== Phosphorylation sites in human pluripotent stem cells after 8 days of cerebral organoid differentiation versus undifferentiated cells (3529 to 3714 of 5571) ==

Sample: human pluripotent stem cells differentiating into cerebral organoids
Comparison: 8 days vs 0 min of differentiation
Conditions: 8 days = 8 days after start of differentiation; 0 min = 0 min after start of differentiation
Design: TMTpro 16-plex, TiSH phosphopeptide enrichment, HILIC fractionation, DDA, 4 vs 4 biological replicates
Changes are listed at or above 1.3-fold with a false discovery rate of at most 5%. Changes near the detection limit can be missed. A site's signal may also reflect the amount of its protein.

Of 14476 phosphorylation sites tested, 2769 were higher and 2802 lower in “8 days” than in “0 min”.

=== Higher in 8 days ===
RBM12B S377 – RNA-binding protein 12B [Q8IXT5] | 1.6x, 4/4 agree
MDC1 T1302 – Mediator of DNA damage checkpoint protein 1 [Q14676] | 1.6x, 3/3 agree
GORASP2 T222 – Golgi reassembly-stacking protein 2 [Q9H8Y8] | 1.6x, 4/4 agree
ARHGAP21 S1742 – Rho GTPase-activating protein 21 [Q5T5U3] | 1.6x, 4/4 agree
TPPP S32 – Tubulin polymerization-promoting protein [O94811] | 1.6x, 3/3 agree
HTATSF1 S498 – 17S U2 SnRNP complex component HTATSF1 [O43719] | 1.6x, 4/4 agree
DCP1A T401 – mRNA-decapping enzyme 1A [Q9NPI6] | 1.6x, 4/4 agree
KTN1 T153 – Kinectin [Q86UP2] | 1.6x, 4/4 agree
TTBK2 S448 – Tau-tubulin kinase 2 [Q6IQ55] | 1.6x, 2/2 agree
SUCO S1229 – SUN domain-containing ossification factor [Q9UBS9] | 1.6x, 3/3 agree
ZC3H14 S409 – Zinc finger CCCH domain-containing protein 14 [Q6PJT7] | 1.6x, 4/4 agree
TTBK2 S1167 – Tau-tubulin kinase 2 [Q6IQ55] | 1.6x, 3/3 agree
PUM2 S182 – Pumilio homolog 2 [Q8TB72] | 1.6x, 4/4 agree
MAPK6 S684 – Mitogen-activated protein kinase 6 [Q16659] | 1.6x, 3/3 agree
CLCC1 S532 – Chloride channel CLIC-like protein 1 [Q96S66] | 1.6x, 3/3 agree
MICALL2 S712 – MICAL-like protein 2 [Q8IY33] | 1.6x, 4/4 agree
TP53BP1 S1113 – TP53-binding protein 1 [Q12888] | 1.6x, 4/4 agree
MTX3 S311 – Metaxin-3 [Q5HYI7] | 1.6x, 3/3 agree
FAM171A1 S849 – Protein FAM171A1 [Q5VUB5] | 1.6x, 4/4 agree
PML T867 – Protein PML [P29590] | 1.6x, 4/4 agree
ERBIN S444 – Erbin [Q96RT1] | 1.6x, 2/2 agree
KDM1B S17 – Lysine-specific histone demethylase 1B [Q8NB78] | 1.6x, 3/3 agree
PPP2R5E S33 – Serine/threonine-protein phosphatase 2A 56 kDa regulatory subunit epsilon isoform [Q16537] | 1.6x, 4/4 agree
PKP4 S406 – Plakophilin-4 [Q99569] | 1.6x, 2/2 agree
CHD4 S531 – Chromodomain-helicase-DNA-binding protein 4 [Q14839] | 1.6x, 2/2 agree
NUP133 S57 – Nuclear pore complex protein Nup133 [Q8WUM0] | 1.6x, 4/4 agree
DLG5 S295 – Disks large homolog 5 [Q8TDM6] | 1.6x, 2/2 agree
FNDC3A S213 – Fibronectin type-III domain-containing protein 3A [Q9Y2H6] | 1.6x, 4/4 agree
SCAF1 S239 – Splicing factor, arginine/serine-rich 19 [Q9H7N4] | 1.6x, 4/4 agree
GTF2F1 S431 – General transcription factor IIF subunit 1 [P35269] | 1.6x, 3/3 agree
RBM15B S9 – Putative RNA-binding protein 15B [Q8NDT2] | 1.6x, 2/2 agree
KLC2 S545 – Kinesin light chain 2 [Q9H0B6] | 1.6x, 4/4 agree
TRIM44 T344 – Tripartite motif-containing protein 44 [Q96DX7] | 1.6x, 4/4 agree
PITPNM1 S593 – Membrane-associated phosphatidylinositol transfer protein 1 [O00562] | 1.6x, 2/2 agree
APC S2674 – Adenomatous polyposis coli protein [P25054] | 1.6x, 4/4 agree
NHSL3 S620 – NHS-like protein 3 [Q9P206] | 1.6x, 2/2 agree
MAP3K20 S637 – Mitogen-activated protein kinase kinase kinase 20 [Q9NYL2] | 1.6x, 4/4 agree
MDC1 S1775 – Mediator of DNA damage checkpoint protein 1 [Q14676] | 1.6x, 4/4 agree
MARCKS T150 – Myristoylated alanine-rich C-kinase substrate [P29966] | 1.6x, 4/4 agree
DOCK6 S1308 – Dedicator of cytokinesis protein 6 [Q96HP0] | 1.6x, 3/3 agree
POU2F1 S278 – POU domain, class 2, transcription factor 1 [P14859] | 1.6x, 3/3 agree
LATS1 S613 – Serine/threonine-protein kinase LATS1 [O95835] | 1.6x, 4/4 agree
MARK1 S612 – Serine/threonine-protein kinase MARK1 [Q9P0L2] | 1.6x, 3/3 agree
RAPGEF2 S1022 – Rap guanine nucleotide exchange factor 2 [Q9Y4G8] | 1.6x, 4/4 agree
KDM3B S320 – Lysine-specific demethylase 3B [Q7LBC6] | 1.6x, 4/4 agree
TP53BP1 S222 – TP53-binding protein 1 [Q12888] | 1.6x, 4/4 agree
CPSF7 S194 – Cleavage and polyadenylation specificity factor subunit 7 [Q8N684] | 1.6x, 3/3 agree
AHDC1 S1064 – Transcription factor Gibbin [Q5TGY3] | 1.6x, 4/4 agree
PTPDC1 S394 – Protein tyrosine phosphatase domain-containing protein 1 [A2A3K4] | 1.6x, 3/3 agree
TUT4 S1323 – Terminal uridylyltransferase 4 [Q5TAX3] | 1.6x, 4/4 agree
MDC1 T1280 – Mediator of DNA damage checkpoint protein 1 [Q14676] | 1.6x, 3/3 agree
CLCN6 S683 – H(+)/Cl(-) exchange transporter 6 [P51797] | 1.6x, 3/3 agree
KIAA1191 S182 – Putative monooxygenase p33MONOX [Q96A73] | 1.6x, 4/4 agree
MAP7D1 T118 – MAP7 domain-containing protein 1 [Q3KQU3] | 1.6x, 4/4 agree
TACC2 S2072 – Transforming acidic coiled-coil-containing protein 2 [O95359] | 1.6x, 4/4 agree
INPP5E S99 – Phosphatidylinositol polyphosphate 5-phosphatase type IV [Q9NRR6] | 1.6x, 4/4 agree
CACNA1H S758 – Voltage-dependent T-type calcium channel subunit alpha-1H [O95180] | 1.6x, 4/4 agree
HPS4 S354 – Hermansky-Pudlak syndrome 4 protein [Q9NQG7] | 1.6x, 2/2 agree
SRGAP2 S427 – SLIT-ROBO Rho GTPase-activating protein 2 [O75044] | 1.6x, 4/4 agree
C7orf43 S248 – Trafficking protein particle complex subunit 14 [B3KNS5] | 1.6x, 4/4 agree
ZNF608 T1159 – Zinc finger protein 608 [Q9ULD9] | 1.6x, 4/4 agree
EI24 S56 – Etoposide-induced protein 2.4 homolog [O14681] | 1.6x, 4/4 agree
MAP3K8 S257 – Mitogen-activated protein kinase kinase kinase 8 [P41279] | 1.6x, 2/2 agree
PHF14 S298 – PHD finger protein 14 [O94880] | 1.6x, 4/4 agree
SPAG9 T276 – C-Jun-amino-terminal kinase-interacting protein 4 [O60271] | 1.6x, 3/3 agree
RALGAPA1 T754 – Ral GTPase-activating protein subunit alpha-1 [Q6GYQ0] | 1.6x, 3/3 agree
KDM5B S1383 – Lysine-specific demethylase 5B [Q9UGL1] | 1.6x, 2/2 agree
SLC4A10 S89 – Anion exchange protein [Q6U841] | 1.6x, 3/3 agree
MAP7D1 S116 – MAP7 domain-containing protein 1 [Q3KQU3] | 1.6x, 4/4 agree
SIK2 S587 – Serine/threonine-protein kinase SIK2 [Q9H0K1] | 1.5x, 3/3 agree
RBM12B S575 – RNA-binding protein 12B [Q8IXT5] | 1.5x, 4/4 agree
LARP1B S340 – La-related protein 1B [Q659C4] | 1.5x, 4/4 agree
FBXO42 S429 – F-box only protein 42 [Q6P3S6] | 1.5x, 2/2 agree
SHROOM3 S664 – Protein Shroom3 [Q8TF72] | 1.5x, 3/3 agree
LMNB2 T34 – Lamin-B2 [Q03252] | 1.5x, 2/2 agree
BCORL1 S1476 – BCL-6 corepressor-like protein 1 [Q5H9F3] | 1.5x, 4/4 agree
PELP1 S1043 – Proline-, glutamic acid- and leucine-rich protein 1 [Q8IZL8] | 1.5x, 4/4 agree
DAP S51 – Death-associated protein 1 [P51397] | 1.5x, 4/4 agree
SRSF9 S193 – Serine/arginine-rich splicing factor 9 [Q13242] | 1.5x, 4/4 agree
ZNF219 T259 – Zinc finger protein 219 [Q9P2Y4] | 1.5x, 3/3 agree
PWWP2A S81 – PWWP domain-containing protein 2A [Q96N64] | 1.5x, 4/4 agree
AFF4 S487 – AF4/FMR2 family member 4 [Q9UHB7] | 1.5x, 2/2 agree
PMS2 S436 – Mismatch repair endonuclease PMS2 [P54278] | 1.5x, 2/2 agree
TSC2 S1346 – Tuberin [P49815] | 1.5x, 4/4 agree
MAP1A S605 – Microtubule-associated protein 1A [P78559] | 1.5x, 4/4 agree
USP24 S2047 – Ubiquitin carboxyl-terminal hydrolase 24 [Q9UPU5] | 1.5x, 4/4 agree
TMEM132A S913 – Transmembrane protein 132A [Q24JP5] | 1.5x, 4/4 agree
SPINDOC S121 – Spindlin interactor and repressor of chromatin-binding protein [Q9BUA3] | 1.5x, 4/4 agree
DCAF10 S63 – DDB1- and CUL4-associated factor 10 [Q5QP82] | 1.5x, 4/4 agree
PLEKHA4 S559 – Pleckstrin homology domain-containing family A member 4 [Q9H4M7] | 1.5x, 3/3 agree
UBE2E3 S8 – Ubiquitin-conjugating enzyme E2 E3 [Q969T4] | 1.5x, 2/2 agree
KLC2 S556 – Kinesin light chain 2 [Q9H0B6] | 1.5x, 3/3 agree
FAM117A S178 – Protein FAM117A [Q9C073] | 1.5x, 4/4 agree

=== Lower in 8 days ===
HJURP S412 – Holliday junction recognition protein [Q8NCD3] | 1.5x, 2/2 agree
WDR55 S14 – WD repeat-containing protein 55 [Q9H6Y2] | 1.5x, 4/4 agree
AFDN T249 – Afadin [P55196] | 1.5x, 4/4 agree
SKA3 S119 – Spindle and kinetochore-associated protein 3 [Q8IX90] | 1.5x, 2/2 agree
MCPH1 S333 – Microcephalin [Q8NEM0] | 1.5x, 3/3 agree
RAB11FIP1 S545 – Rab11 family-interacting protein 1 [Q6WKZ4] | 1.5x, 3/3 agree
SON S1570 – Protein SON [P18583] | 1.5x, 3/3 agree
TLN1 S417 – Talin-1 [Q9Y490] | 1.5x, 3/3 agree
NELFE S249 – Negative elongation factor E [P18615] | 1.5x, 3/3 agree
CNKSR1 S314 – Connector enhancer of kinase suppressor of ras 1 [Q969H4] | 1.5x, 3/3 agree
NSD1 S486 – Histone-lysine N-methyltransferase, H3 lysine-36 specific [Q96L73] | 1.5x, 2/2 agree
USP32 S1394 – Ubiquitin carboxyl-terminal hydrolase [Q8NFA0] | 1.5x, 4/4 agree
CCDC71 S97 – Coiled-coil domain-containing protein 71 [Q8IV32] | 1.5x, 3/3 agree
ASCC3 S2195 – Activating signal cointegrator 1 complex subunit 3 [Q8N3C0] | 1.5x, 3/3 agree
INCENP S214 – Inner centromere protein [Q9NQS7] | 1.5x, 2/2 agree
MAP7 S202 – Ensconsin [Q14244] | 1.5x, 4/4 agree
TPX2 S186 – Targeting protein for Xklp2 [Q9ULW0] | 1.5x, 4/4 agree
HYPK S30 – Huntingtin-interacting protein K [Q9NX55] | 1.5x, 4/4 agree
FGD6 S515 – FYVE, RhoGEF and PH domain-containing protein 6 [Q6ZV73] | 1.5x, 3/3 agree
TBC1D8B S953 – TBC1 domain family member 8B [Q0IIM8] | 1.5x, 3/3 agree
ERCC6L S1028 – DNA excision repair protein ERCC-6-like [Q2NKX8] | 1.5x, 4/4 agree
MYO1C S408 – Unconventional myosin-Ic [O00159] | 1.5x, 4/4 agree
LARP1 S521 – La-related protein 1 [Q6PKG0] | 1.5x, 4/4 agree
SPDL1 S555 – Protein Spindly [Q96EA4] | 1.5x, 4/4 agree
SNRPA T118 – U1 small nuclear ribonucleoprotein A [P09012] | 1.5x, 4/4 agree
PUM1 S247 – Pumilio homolog 1 [Q14671] | 1.5x, 4/4 agree
RIF1 S1238 – Telomere-associated protein RIF1 [Q5UIP0] | 1.5x, 4/4 agree
XRCC1 S241 – DNA repair protein XRCC1 [P18887] | 1.5x, 4/4 agree
NCOR2 S939 – Nuclear receptor corepressor 2 [Q9Y618] | 1.5x, 2/2 agree
ORC2 S280 – Origin recognition complex subunit 2 [Q13416] | 1.5x, 4/4 agree
LAMTOR1 S56 – Ragulator complex protein LAMTOR1 [Q6IAA8] | 1.5x, 4/4 agree
NASP S176 – Nuclear autoantigenic sperm protein [P49321] | 1.5x, 4/4 agree
FAN1 S180 – Fanconi-associated nuclease 1 [Q9Y2M0] | 1.5x, 4/4 agree
TCOF1 S1410 – Treacle protein [Q13428] | 1.5x, 4/4 agree
PSIP1 T122 – PC4 and SFRS1-interacting protein [O75475] | 1.5x, 4/4 agree
NASP T170 – Nuclear autoantigenic sperm protein [P49321] | 1.5x, 2/2 agree
DUS2 S445 – tRNA-dihydrouridine(20) synthase [Q9NX74] | 1.5x, 3/3 agree
DTL S490 – Denticleless protein homolog [Q9NZJ0] | 1.5x, 4/4 agree
PDXDC1 T691 – Pyridoxal-dependent decarboxylase domain-containing protein 1 [Q6P996] | 1.5x, 4/4 agree
CDC42BPB S481 – Serine/threonine-protein kinase MRCK beta [Q9Y5S2] | 1.5x, 4/4 agree
TJP3 S346 – Tight junction protein ZO-3 [O95049] | 1.5x, 4/4 agree
NOPCHAP1 S178 – NOP protein chaperone 1 [Q8N5I9] | 1.5x, 4/4 agree
NUP35 S73 – Nucleoporin NUP35 [Q8NFH5] | 1.5x, 4/4 agree
STX18 S189 – Syntaxin-18 [Q9P2W9] | 1.5x, 4/4 agree
SRRM2 S204 – Serine/arginine repetitive matrix protein 2 [Q9UQ35] | 1.5x, 4/4 agree
CEP170B S1136 – Centrosomal protein of 170 kDa protein B [J3KQR7] | 1.5x, 4/4 agree
SPEN T1947 – Msx2-interacting protein [Q96T58] | 1.5x, 4/4 agree
VAMP8 T54 – Vesicle-associated membrane protein 8 [Q9BV40] | 1.5x, 3/3 agree
SNAP23 S34 – Synaptosomal-associated protein 23 [O00161] | 1.5x, 4/4 agree
PDZRN3 S848 – E3 ubiquitin-protein ligase PDZRN3 [Q9UPQ7] | 1.5x, 4/4 agree
FHOD1 S523 – FH1/FH2 domain-containing protein 1 [Q9Y613] | 1.5x, 4/4 agree
USP28 S495 – Ubiquitin carboxyl-terminal hydrolase 28 [Q96RU2] | 1.5x, 2/2 agree
ENAH T489 – Protein enabled homolog [Q8N8S7] | 1.5x, 4/4 agree
NIPBL S349 – Nipped-B-like protein [Q6KC79] | 1.5x, 3/3 agree
SMARCD2 S203 – SWI/SNF-related matrix-associated actin-dependent regulator of chromatin subfamily D member 2 [Q92925] | 1.5x, 4/4 agree
PLEC S1435 – Plectin [Q15149] | 1.5x, 4/4 agree
UTP18 S124 – U3 small nucleolar RNA-associated protein 18 homolog [Q9Y5J1] | 1.5x, 4/4 agree
PNN S450 – Pinin [Q9H307] | 1.5x, 4/4 agree
ANKLE2 S268 – Ankyrin repeat and LEM domain-containing protein 2 [Q86XL3] | 1.5x, 4/4 agree
SEMA6A T932 – Semaphorin-6A [Q9H2E6] | 1.5x, 4/4 agree
FRY S1940 – Protein furry homolog [Q5TBA9] | 1.5x, 2/2 agree
CEP170B S830 – Centrosomal protein of 170 kDa protein B [J3KQR7] | 1.5x, 3/3 agree
SIPA1L1 S1528 – Signal-induced proliferation-associated 1-like protein 1 [O43166] | 1.5x, 4/4 agree
UCK2 S256 – Uridine-cytidine kinase 2 [Q9BZX2] | 1.5x, 3/3 agree
DNMT1 S1105 – DNA (cytosine-5)-methyltransferase 1 [P26358] | 1.5x, 4/4 agree
NCOR2 S1173 – Nuclear receptor corepressor 2 [Q9Y618] | 1.5x, 4/4 agree
BAZ1B S161 – Tyrosine-protein kinase BAZ1B [Q9UIG0] | 1.5x, 2/2 agree
ATF7IP S113 – Activating transcription factor 7-interacting protein 1 [Q6VMQ6] | 1.5x, 4/4 agree
TMEM131 S1863 – Transmembrane protein 131 [Q92545] | 1.5x, 2/2 agree
ASXL2 S524 – Putative Polycomb group protein ASXL2 [Q76L83] | 1.5x, 4/4 agree
GRB10 S418 – Growth factor receptor-bound protein 10 [Q13322] | 1.5x, 4/4 agree
MKI67 T2325 – Proliferation marker protein Ki-67 [P46013] | 1.5x, 4/4 agree
NPM1 S143 – Nucleophosmin [P06748] | 1.5x, 3/3 agree
THRAP3 S737 – Thyroid hormone receptor-associated protein 3 [Q9Y2W1] | 1.5x, 4/4 agree
SRRM2 S1824 – Serine/arginine repetitive matrix protein 2 [Q9UQ35] | 1.5x, 4/4 agree
LARP1 S215 – La-related protein 1 [Q6PKG0] | 1.5x, 4/4 agree
RPL7 T17 – Large ribosomal subunit protein uL30 [P18124] | 1.5x, 4/4 agree
FGD5 S632 – FYVE, RhoGEF and PH domain-containing protein 5 [Q6ZNL6] | 1.5x, 4/4 agree
FAF1 S582 – FAS-associated factor 1 [Q9UNN5] | 1.5x, 4/4 agree
TICRR S1078 – Treslin [Q7Z2Z1] | 1.5x, 4/4 agree
MKI67 S1131 – Proliferation marker protein Ki-67 [P46013] | 1.5x, 4/4 agree
EIF4EBP1 S65 – Eukaryotic translation initiation factor 4E-binding protein 1 [Q13541] | 1.5x, 3/3 agree
RBMXL3 S117 – RNA-binding motif protein, X-linked-like-3 [Q8N7X1] | 1.5x, 3/3 agree
ZRANB2 S295 – Zinc finger Ran-binding domain-containing protein 2 [O95218] | 1.5x, 4/4 agree
NUSAP1 T349 – Nucleolar and spindle-associated protein 1 [Q9BXS6] | 1.5x, 2/2 agree
OBI1 S210 – ORC ubiquitin ligase 1 [Q5W0B1] | 1.5x, 4/4 agree
DCP1B T392 – mRNA-decapping enzyme 1B [Q8IZD4] | 1.5x, 4/4 agree
RESF1 T1240 – Retroelement silencing factor 1 [Q9HCM1] | 1.5x, 4/4 agree
API5 T461 – Apoptosis inhibitor 5 [Q9BZZ5] | 1.5x, 2/2 agree
SPAG7 S114 – Sperm-associated antigen 7 [O75391] | 1.5x, 4/4 agree
RYBP S227 – RING1 and YY1-binding protein [Q8N488] | 1.5x, 4/4 agree
UNG S23 – Uracil-DNA glycosylase [P13051] | 1.5x, 4/4 agree
KRT18 S34 – Keratin, type I cytoskeletal 18 [P05783] | 1.5x, 4/4 agree